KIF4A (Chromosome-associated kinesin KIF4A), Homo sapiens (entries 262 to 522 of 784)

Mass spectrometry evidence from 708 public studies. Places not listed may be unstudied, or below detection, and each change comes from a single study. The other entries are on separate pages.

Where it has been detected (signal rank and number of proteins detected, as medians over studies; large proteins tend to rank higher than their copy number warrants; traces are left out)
RD cells — rank 2700 of 7700 (2 studies, 2200 to 3300)
HPAF-II cells — rank 2200 of 4900 (1 study)
trophoblast stem cells — rank 2100 of 4400 (1 study)
OE33 cells — rank 2300 of 5500 (1 study)
Huh-7 Lunet cells — rank 1600 of 2700 (1 study)
LM3 cells — rank 2300 of 5300 (1 study)
HT-1080 cells — rank 2500 of 6200 (4 studies, 1400 to 2800)
OMM2.3 cells — rank 1800 of 3300 (1 study)
RH36 cells — rank 2100 of 4300 (1 study)
melanoma — rank 2700 of 7400 (2 studies, 2000 to 3400)
CD8+ T cells — rank 1700 of 2900 (1 study)
22Rv1 cells — rank 2300 of 5200 (7 studies, 680 to 4200)
OCI-AML3 cells — rank 2300 of 5200 (2 studies, 2000 to 2600)
iPSC-derived cardiomyocytes — rank 3000 of 8600 (2 studies, 2500 to 3400)
iPSC-derived midbrain progenitor cells — rank 2600 of 6700 (1 study)
Kasumi-1 cells — rank 2200 of 4500 (3 studies, 1400 to 2300)
MOLM-13 cells — rank 2500 of 5800 (3 studies, 1700 to 3400)
CD34+ hematopoietic stem/progenitor cells — rank 2700 of 7000 (1 study)
SK-MEL-2 cells — rank 2600 of 6600 (1 study)
induced neurons — rank 2900 of 7800 (2 studies, 2700 to 3100)
prostate tumor orthograft (Homo sapiens with Mus musculus) — rank 1800 of 3100 (1 study)
urothelial tumor cells — rank 2000 of 3700 (1 study)
low-grade serous ovarian carcinoma cell lines — rank 2500 of 5500 (1 study)
BT-474 cells — rank 2500 of 5800 (4 studies, 1300 to 3600)
H1975 cells — rank 1800 of 3000 (1 study)
BxPC-3 cells — rank 1900 of 3400 (2 studies, 1900 to 2000)
KM12L4a cells — rank 2500 of 5600 (1 study)
activated CD4+ T cells — rank 2000 of 3400 (1 study)
CD8+ CAR-T cells — rank 2700 of 6400 (1 study)
HFF-1 cells — rank 2300 of 4700 (2 studies, 1900 to 2700)
skeletal muscle — rank 1900 of 3300 (2 studies, 1000 to 2900)
PC-3 cells — rank 2700 of 6400 (7 studies, 980 to 4600)
QBI-293 cells — rank 2800 of 7000 (1 study)
DLD-1 cells — rank 2800 of 6600 (5 studies, 1700 to 3600)
NIH:OVCAR-3 cells — rank 2400 of 4900 (1 study)
iPSC-derived podocytes — rank 2000 of 3400 (1 study)
MNT-1 cells — rank 2600 of 5800 (2 studies, 1600 to 3700)
LP-1 cells — rank 3100 of 8100 (1 study)
HPNE cells — rank 2500 of 4900 (1 study)
SCaBER cells — rank 2600 of 5400 (1 study)
A2780 cells — rank 3000 of 7300 (3 studies, 2900 to 4400)
SK-OV-3 cells — rank 2500 of 4800 (3 studies, 1600 to 2900)
placenta barrier model — rank 3000 of 7200 (1 study)
SK-MEL-147 cells — rank 3200 of 8000 (1 study)
pelvis — rank 2700 of 5400 (1 study)
OPM-2 cells — rank 3300 of 8100 (1 study)
fibroblasts (Homo sapiens with Human betaherpesvirus 5) — rank 3100 of 6900 (1 study)
HepG2 cells — rank 3200 of 7700 (13 studies, middle half 2500 to 3800)
EBC-1 cells — rank 3100 of 7100 (1 study)
vertebra — rank 2800 of 5700 (1 study)
HFF-1 cells (Homo sapiens with Human betaherpesvirus 5) — rank 2700 of 5100 (1 study)
trophectoderm-like cells — rank 3500 of 8600 (1 study)
ES-2 cells — rank 2600 of 4800 (1 study)
LNCaP cells — rank 2900 of 6000 (5 studies, 2000 to 4200)
OVSAHO cells — rank 2700 of 5000 (1 study)
HFFF-TERT fibroblasts (Homo sapiens with human cytomegalovirus) — rank 2900 of 5800 (1 study)
HMEC-1 cells — rank 2200 of 3300 (1 study)
VCaP cells — rank 3100 of 6300 (2 studies, 2900 to 3200)
IMR-90 cells — rank 3400 of 7500 (1 study)
A375R cells — rank 3000 of 5600 (1 study)
HMy2.C1R cells — rank 3500 of 7700 (1 study)
MelJuSo cells — rank 3300 of 6700 (1 study)
HEK293A cells — rank 2700 of 4400 (1 study)
A549-ACE2 cells (Homo sapiens with Severe acute respiratory syndrome-related coronavirus) — rank 3100 of 5700 (1 study)
intestinal organoid monolayers (Homo sapiens with microbial community) — rank 3200 of 6300 (1 study)
MV4-11 cells — rank 3300 of 6700 (5 studies, 2400 to 4000)
BE(2)-C cells — rank 3500 of 7400 (1 study)
lentoid bodies — rank 3800 of 8700 (1 study)
ME-1 cells — rank 3100 of 5800 (1 study)
MEG-01 cells — rank 3500 of 7400 (1 study)
skin-derived mast cells — rank 2600 of 4100 (1 study)
Capan-2 cells — rank 2900 of 4900 (1 study)
skin fibroblasts — rank 2800 of 4500 (3 studies, 2400 to 4100)
mesangial cells — rank 3500 of 6800 (1 study)
MCF10A cells — rank 3600 of 7400 (3 studies, 1200 to 6100)
EGI-1 cells — rank 3200 of 5800 (1 study)
acute myeloid leukemia cells — rank 2800 of 4300 (1 study)
HD-MB03 cells — rank 2800 of 4300 (2 studies, 2400 to 3200)
HBEC3-KT cells — rank 2900 of 4600 (1 study)
KM12SM cells — rank 3500 of 6700 (1 study)
T cells — rank 2800 of 4400 (3 studies, 1700 to 3000)
breast — rank 3300 of 5900 (1 study)
CaOV3 cells — rank 3000 of 5000 (1 study)
RPE-1 cells — rank 2900 of 4600 (1 study)
pericytes — rank 3500 of 6500 (1 study)
iPSC-derived cardiomyocyte differentiation culture — rank 2800 of 4400 (1 study)
colon organoids — rank 3200 of 5400 (2 studies, 2100 to 4200)
CD4+ T cells — rank 3800 of 7700 (2 studies, 3300 to 4300)
telencephalic organoids — rank 3300 of 5900 (1 study)
451Lu cells — rank 2700 of 4000 (1 study)
pericytes (Homo sapiens with Severe acute respiratory syndrome coronavirus 2) — rank 3500 of 6500 (1 study)
SW1463 cells — rank 4100 of 8600 (1 study)
SK-N-BE(2)-C cells — rank 3000 of 4700 (1 study)
ARPE-19 cells — rank 4000 of 8300 (1 study)
pericytes (Homo sapiens with Human immunodeficiency virus 1 with Severe acute respiratory syndrome coronavirus 2) — rank 3600 of 6500 (1 study)
PSN1 cells — rank 4200 of 8900 (1 study)
mammary xenograft tumor (Homo sapiens with Mus musculus) — rank 4000 of 8100 (1 study)
skull — rank 3200 of 5100 (1 study)
HCT-15 cells — rank 3400 of 5900 (2 studies, 2800 to 4100)
proximal tubular epithelial cells — rank 3600 of 6400 (1 study)
metastatic pancreatic ductal adenocarcinoma tumor — rank 3800 of 7000 (1 study)
NCI-H2030 cells — rank 3500 of 5600 (2 studies)
GSC456 glioblastoma stem cells — rank 3900 of 7000 (1 study)
intestinal organoid monolayers — rank 3700 of 6300 (1 study)
keratinocytes — rank 3300 of 4900 (1 study)
HFFF-TERT fibroblasts (Homo sapiens with Human betaherpesvirus 5) — rank 4000 of 7000 (2 studies, 3200 to 4700)
HEL cells — rank 3600 of 5500 (1 study)
lymphoma cell lines — rank 4600 of 9100 (1 study)
brain microvascular endothelial cells — rank 3800 of 6300 (2 studies, 3400 to 4300)
AGS cells — rank 3500 of 5300 (3 studies, 3100 to 3600)
iPSC-derived myoblasts — rank 3700 of 5700 (1 study)
cortical organoids — rank 3900 of 6100 (1 study)
prostate cancer organoids — rank 4200 of 7100 (1 study)
KM12C cells — rank 4100 of 6800 (1 study)
double-positive cells — rank 3800 of 5800 (1 study)
iPSC-derived neural cells — rank 4600 of 8300 (1 study)
ovarian tumor — rank 4500 of 8100 (2 studies, 3800 to 5300)
OVCAR-8 cells — rank 3900 of 6000 (1 study)
head and neck squamous cell carcinoma tumor — rank 4900 of 9200 (1 study)
pluripotent stem cells — rank 3800 of 5600 (1 study)
liver sinusoidal endothelial cells — rank 4200 of 6800 (1 study)
cholangiocytes — rank 4400 of 7500 (1 study)
DKFZ-BT66 cells — rank 3900 of 5700 (1 study)
HUVEC — rank 4600 of 7900 (2 studies, 3100 to 6100)
peripheral blood leukemia cells — rank 3900 of 5600 (1 study)
iPSC-derived endothelial cells — rank 4300 of 6700 (1 study)
brain endothelial cells — rank 4900 of 8500 (1 study)
HFFF2 cells — rank 4400 of 6700 (1 study)
mobilized peripheral blood CD34+ cells — rank 4900 of 8300 (1 study)
leukemic stem/progenitor cells — rank 4900 of 7800 (1 study)
aortic endothelial cells — rank 5200 of 8600 (1 study)
medulloblastoma — rank 5100 of 8200 (1 study)
medulloblastoma tumor — rank 5200 of 8300 (1 study)

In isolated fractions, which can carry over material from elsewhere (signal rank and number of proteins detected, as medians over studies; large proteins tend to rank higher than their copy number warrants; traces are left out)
MOLM-14 cells, extracellular vesicles — rank 24 of 2800 (1 study)
Jurkat cells, extracellular vesicles — rank 110 of 4600 (1 study)
fibroblasts, nucleus (Homo sapiens with Murine respirovirus) — rank 190 of 6600 (1 study)
fibroblasts, nucleus — rank 220 of 6600 (1 study)
KBM-7 cells, chromatin — rank 210 of 3200 (1 study)
RPE1 cells, DNA-protein cross-links — rank 210 of 2200 (1 study)
U2OS cells, mitochondria — rank 210 of 2100 (1 study)
Huh7 cells, nucleus — rank 360 of 4200 (1 study)
H1299 cells, nuclear inclusions — rank 320 of 3300 (1 study)
HAP1 cells, nucleus — rank 300 of 2400 (1 study)
K562 cells, NP-40-soluble fraction — rank 500 of 5400 (1 study)
U2OS cells, SDS-insoluble fraction — rank 230 of 1000 (1 study)
Jurkat cells, nucleus — rank 320 of 1900 (1 study)
U2OS cells, nucleus — rank 430 of 3100 (1 study)
BEAS-2B cells, nucleus — rank 470 of 3600 (1 study)
glioblastoma cells, mitochondria-associated membranes — rank 920 of 7500 (1 study)
RPE1 cells, chromatin — rank 750 of 4600 (1 study)
HEK293 cells, chromatin — rank 800 of 4500 (1 study)
PANC-1 cells, extracellular vesicles — rank 620 of 2500 (1 study)
HEK293T cells, lysosomes — rank 660 of 2700 (1 study)
HCT116 cells, nucleus — rank 640 of 2300 (1 study)
HEK293 cells, nucleoplasm — rank 820 of 3400 (1 study)
Huh7 cells, cytoplasm — rank 1100 of 5700 (1 study)
fibroblasts, organelles — rank 1300 of 6700 (1 study)
HBEC34-KT cells, culture medium — rank 1200 of 5000 (1 study)
MDA-MB-231 cells, nucleus — rank 1100 of 4600 (1 study)
BLaER1 cells, chromatin — rank 1300 of 4800 (1 study)
HEK293F cells, nucleus — rank 1300 of 5100 (1 study)
SW480 cells, culture medium — rank 1400 of 5100 (1 study)
LS1034 cells, culture medium — rank 1500 of 5700 (1 study)
HEK293T cells, microsomes — rank 1600 of 6400 (1 study)
fibroblasts, organelles (Homo sapiens with Murine respirovirus) — rank 1700 of 6700 (1 study)

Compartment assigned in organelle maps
nucleus — NCI-H1568 cells, NCI-H1975 cells, NCI-H2009 cells, NCI-H727 cells, U2OS cells, HEK293 cells
chromatin — U2OS cells, THP-1 cells, CFBE41o- cells

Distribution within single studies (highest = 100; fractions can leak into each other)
HCC1143 cells 100, HCC38 cells 97, SUM149PT cells 71, CAL-51 cells 67, down to HCC1419 cells 41
MDA-MB-468 cells 100, MDA-MB-231 cells 95, BT-549 cells 90, MDA-MB-453 cells 84, down to SUM185PE cells 40
embryoid bodies 100, induced pluripotent stem cells 74, foreskin fibroblasts 34
HT-29 cells 100, induced pluripotent stem cells 65, RKO cells 53
embryonic stem cells 100, embryoid bodies 87, foreskin fibroblasts 53
embryonic stem cells 100, embryoid bodies 63, foreskin fibroblasts 44
U-937 cells 100, NB4 cells 65, UT-7 cells 61, SKM-1 cells 59, down to ME-1 cells 18
KYSE-270 cells 100, SU.86.86 cells 66, COR-L24 cells 62, TT cells 33
U2OS cells 100, HCT116 cells 68, HEK293T cells 68, RPE1 cells 56
HLE cells 100, HLF cells 92, PH5CH hepatocytes 72, HuH-6 cells 60, down to HepG2 cells 14
NCI-H1975 cells 100, LPS141 cells 97, BLM cells 93, NCI-H2030 cells 85, down to MCF7 cells 41
H929 cells extracellular vesicles 100, U266 cells extracellular vesicles 30, MM.1S cells extracellular vesicles 13
PANC-1 cells 100, MIA PaCa-2 cells 82, AsPC-1 cells 77, Panc 10.05 cells 67, down to SW1990 cells 35
U2OS cells 100, K562 cells 59, MCF7 cells 58, A549 cells 40, down to LNCaP cells 3
HLE cells 100, HLF cells 92, PH5CM-LTb1 cells 83, PH5CH-LTm cells 77, down to HepG2 cells 14
GIN8 cells 100, GIN28 cells 59, GIN31 cells 44, astrocytes 19
JHOC-5 cells 100, IGROV1 cells 88, NIH:OVCAR-3 cells 75, OVSAHO cells 60, down to KURAMOCHI cells 23
fractions of neural stem cells: nucleus 100, whole 28, cytosol 15
fractions of HEK293T cells: whole 100, microsomes 58, REEP5-positive ER membrane vesicles 53
fractions of HEK293T cells: whole 100, microsomes 47, SEC61b-positive ER membrane vesicles 37
fractions of MDA-MB-231 cells: blebbisomes 100, motile vesicles 71, large extracellular vesicles 13, small extracellular vesicles 10

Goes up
human 22Rv1 prostate cancer cells vs human RWPE-1 benign prostate epithelial cells | 22Rv1 prostate cancer cells vs benign RWPE-1 cells, both in MEM | 2x (n=3)
primary human brain astrocytes cultured from healthy cortical tissue | SARS-CoV-2 infection vs mock | 1.5x (n=3)
primary human brain astrocytes cultured from healthy cortical tissue | HIV-1 and SARS-CoV-2 co-infection vs mock | 1.9x (n=3)
primary B cells isolated from human peripheral blood and cultured | EBV infection (4 days) vs uninfected | 14x (n=3)
primary B cells isolated from human peripheral blood and cultured | EBV infection (7 days) vs uninfected | 14x (n=3)
primary B cells isolated from human peripheral blood and cultured | EBV infection (14 days) vs uninfected | 11x (n=3)
primary B cells isolated from human peripheral blood and cultured | EBV infection (28 days) vs uninfected | 12x (n=3)
human BT-549 breast cancer cells vs human MCF-10A breast epithelial cells | BT-549 triple-negative breast cancer cells vs non-tumorigenic MCF-10A cells | 5.8x (n=9)
embryoid bodies differentiated from human hi12 iPSCs vs human hi12 induced pluripotent stem cells | embryoid bodies vs iPSCs | 1.3x (n=3)
human HEK293T cells | chronic heat stress 39 °C for 1 day vs 37 °C, wild type | 1.8x (n=3)
human HEK293T cells | MLN4924 vs DMSO in complete medium | 1.9x (n=4)
human hematopoietic stem cells cultured ex vivo | day 11 vs day 7 of culture | quantified only in Day 11 (n=4)
human HFF-1 foreskin fibroblasts | HCMV infection (72 h) vs mock, in wild-type cells | 5.5x (n=4)
human HFF-1 foreskin fibroblasts | HCMV infection (48 h) vs mock, in ZAP knockout cells | 1.8x (n=4)
human HFF-1 foreskin fibroblasts | HCMV infection (72 h) vs mock, in ZAP knockout cells | 3.1x (n=4)
human hTERT-RPE-1 cells synchronised with palbociclib | 10 h (G2) vs 0 h after release from palbociclib arrest | 1.7x (n=2)
human hTERT-RPE-1 cells synchronised with palbociclib | 15 h (M/early G1) vs 0 h after release from palbociclib arrest | 2.4x (n=2)
H9 human embryonic stem cells differentiating into induced neurons by NGN2 induction | day 1 vs day 0 of neuronal differentiation | 1.3x (n=2)
day-12 induced neurons derived from human H9 embryonic stem cells | FAM134A/B/C, TEX264 and CCPG1 quintuple knockout vs wild type | 1.3x (n=3)
human induced pluripotent stem cells 201B7 vs human dermal fibroblasts HDF1388 in culture | iPSC 201B7 vs parental dermal fibroblasts | 6.6x (n=3)
small extracellular vesicles from the supernatant of human iPSC-derived astrocytes | JC polyomavirus infection (day 14) vs mock infection | quantified only in JCPyV D14 (n=4)
small extracellular vesicles from the supernatant of human iPSC-derived astrocytes | JC polyomavirus infection (day 21) vs mock infection | quantified only in JCPyV D21 (n=4)
small extracellular vesicles from the supernatant of human iPSC-derived astrocytes | JC polyomavirus infection (day 28) vs mock infection | quantified only in JCPyV D28 (n=4)
human induced pluripotent stem cells differentiated into keratinocytes in culture | passage 0 vs day 17 of differentiation | 1.6x (n=5)
human Ff-I01 iPSCs differentiated into hepatocyte-like cells in 2D culture | day 13 of differentiation vs day 0 iPSCs | 1.6x (n=3)
human Ff-I01 iPSCs differentiated into hepatocyte-like cells in 2D culture | day 17 of differentiation vs day 0 iPSCs | 4.9x (n=2)
human Ff-I01 iPSCs differentiated into hepatocyte-like cells in 2D culture | day 21 of differentiation vs day 0 iPSCs | 2.9x (n=3)
early-stage non-small cell lung cancer tumours | squamous cell carcinoma vs adenocarcinoma | 1.5x (n=32)
early-stage non-small cell lung cancer tumours | large cell carcinoma vs adenocarcinoma | 1.6x (n=22)
early-stage non-small cell lung cancer tumours | large cell neuroendocrine carcinoma vs adenocarcinoma | 2.5x (n=10)
human MDA-MB-231 breast cancer cells vs human MCF-10A breast epithelial cells | MDA-MB-231 triple-negative breast cancer cells vs non-tumorigenic MCF-10A cells | 9.9x (n=9)
human OV231 ovarian cancer cells | wheldone (1 µM, 24 h) vs DMSO | 1.9x (n=3)
human PC3 prostate cancer cells vs human RWPE-1 benign prostate epithelial cells | PC3 prostate cancer cells vs benign RWPE-1 cells, both in MEM | 1.7x (n=3)
human PSN1 pancreatic cancer cells | JNJ-64619178 plus indisulam (96 h) vs DMSO | 1.9x (n=8)
human SUM159 breast cancer cells | MZ1-resistant vs parental | 2x (n=4)
human U1 promonocytic cells latently infected with HIV-1 | DON vs untreated | 1.4x (n=3)
human U1 promonocytic cells latently infected with HIV-1 | DON plus prostratin vs untreated | 1.4x (n=3)
human U251 glioblastoma cells | 10 µM ALGERNON (72 h) vs untreated | 1.8x (n=3)
human U-2 OS osteosarcoma cells | CPSF6 knockdown vs non-silencing control, both at 32 °C | 1.7x (n=4)
human U-2 OS osteosarcoma cells | 32 °C vs 37 °C in CPSF6 knockdown cells | 1.7x (n=4)

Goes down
human 1BR3-hTERT immortalized fibroblasts | 6 Gy irradiation (48 h) vs untreated, in PBRM1 knockout cells | 2.6x (n=2)
human A375 melanoma cells | A922500 (DGAT1 inhibitor, 72 h) vs untreated | 1.8x (n=3)
human A375 melanoma cells | vemurafenib (24 h) vs untreated | 1.6x (n=3)
human A375 melanoma cells | riboflavin-deficient vs 1 µM riboflavin medium, 144 h | 1.9x (n=5)
human A549 lung adenocarcinoma cells | bleomycin (60 ug/mL, 72 h) vs DMSO control | 3.6x (n=5)
human A549 lung adenocarcinoma cells | dexamethasone (1 µM, 48 h) vs untreated | 2.2x (n=4)
human A549 cells | influenza A virus infection (18 h) vs mock | 1.6x (n=3)
human A549 lung carcinoma cells | cisplatin vs dimethylformamide vehicle | 1.9x (n=5)
human A549-ACE2 cells | tubercidin vs DMSO, SARS-CoV infected | 2x (n=4)
human A549-ACE2 cells | tubercidin vs DMSO, SARS-CoV-2 infected | 2x (n=4)
adrenal gland tissue from children | adrenocortical tumour vs normal adrenal tissue | 2.5x (n=32)
differentiated polarized monolayers of human ARPE-19 cells | LPS (24 h) vs untreated | 1.8x (n=3)
human BT474 breast cancer cells | 20 µM E2 vs untreated | 1.6x (n=4)
human BxPC-3 pancreatic ductal adenocarcinoma cells | RS-35d (20 µM, 24 h) vs DMSO vehicle | 3.9x (n=3)
human CD4+ T cells infected in vitro with wild-type HIV-1 | tazemetostat vs DMSO, wild-type HIV-1 infection | 1.5x (n=6)
human CHLA-25 Ewing sarcoma cells with doxycycline-inducible EWSR1-ERG shRNA | doxycycline-induced EWSR1-ERG knockdown vs untreated | 1.8x (n=3)
differentiated epithelial cells of human colon organoids grown in vitro vs stem cells of human colon organoids grown in vitro | differentiated cells vs stem cells | 1.7x (n=3)
10-week cortical organoids differentiated from human induced pluripotent stem cells vs human induced pluripotent stem cells (UCLiOO017-A-1 line) | cortical organoids (IDMA medium) vs undifferentiated iPSCs | 5.2x (n=3)
10-week cortical organoids differentiated from human induced pluripotent stem cells vs human induced pluripotent stem cells (UCLiOO017-A-1 line) | cortical organoids (BrainPhys medium) vs undifferentiated iPSCs | 4.4x (n=3)
human neural stem cells differentiated in culture for 14 days vs human neural stem cells in culture | 14 days of differentiation (PBS) vs undifferentiated | 1.9x (n=3)
human DU145 prostate cancer cells | menadione vs untreated | 1.9x (n=4)
embryoid bodies differentiated from human HS980 embryonic stem cells vs human HS980 embryonic stem cells | embryoid body differentiation vs undifferentiated stem cells | 1.6x (n=3)
human EW-3 Ewing sarcoma cells with doxycycline-inducible EWSR1-ERG shRNA | doxycycline-induced EWSR1-ERG knockdown vs untreated | 1.7x (n=3)
laser-microdissected epithelial cells from human fallopian tube lesions and high-grade serous carcinoma | STIL vs FOXJ1-negative epithelium | 1.7x (n=8)
patient-derived GNS166 glioma stem cells | 5 µM DDI199 (48 h) vs untreated | 4.2x (n=3)
patient-derived GNS166 glioma stem cells cultured as adherent neural stem cell cultures | 5 µM FRB44 vs untreated | 1.9x (n=4)
patient-derived GNS166 glioma stem cells cultured as adherent neural stem cell cultures | 5 µM FRB56 vs untreated | 1.8x (n=4)
human HCC827 lung adenocarcinoma cells | gefitinib-resistant HCC827/GR vs parental HCC827 | 19x (n=3)
human HCCLM3 hepatocellular carcinoma cells | TGFB1 (10 ng/mL, 48 h) vs untreated | 1.7x (n=3)
human HEK293T cells | NDUFA8 knockout vs wild type | 1.6x (n=3)
human HEK293T cells | cysteine-free medium vs complete medium (24 h) | 2x (n=4)
human HFFF-TERT telomerase-immortalised foreskin fibroblasts | MVA infection with cytosine arabinoside (18 h) vs mock-infected | 1.3x (n=2)
human HMC3 microglial cells | narciclasine (24 h) vs DMSO | 2.3x (n=3)